Title: TG 15:0_18:2_18:3

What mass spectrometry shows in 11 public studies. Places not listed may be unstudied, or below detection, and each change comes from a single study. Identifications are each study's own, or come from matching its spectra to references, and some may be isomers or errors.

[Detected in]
liver (Mus musculus): 3 studies
aerial parts (Arabidopsis thaliana): 1 study
skeletal muscle (Danio rerio): 1 study
whole body (Haemonchus contortus): 1 study
dried blood spots (Homo sapiens): 1 study
blood serum (Homo sapiens): 1 study
blood plasma (Homo sapiens): 1 study
bone (Homo sapiens): 1 study
blood (Homo sapiens): 1 study
adrenal gland (Mus musculus): 1 study
kidney (Mus musculus): 1 study
skeletal muscle (Mus musculus): 1 study
small intestine (Mus musculus): 1 study
white adipose tissue (Mus musculus): 1 study
blood plasma (Mus musculus): 1 study
adipose tissue (Mus musculus): 1 study
aerial parts (Oryza sativa): 1 study
aerial parts (Solanum melongena): 1 study